Cavia porcellus CD81 (Tetraspanin) [H0VGF6]

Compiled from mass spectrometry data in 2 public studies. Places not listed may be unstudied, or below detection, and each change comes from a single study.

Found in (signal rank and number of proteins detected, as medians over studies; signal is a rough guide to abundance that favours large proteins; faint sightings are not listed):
* cochlea	#690 of 1300 (1 study)
* sclera	#1600 of 6100 (1 study)
* choroid	#2000 of 6700 (1 study)
* retina	#2100 of 6600 (1 study)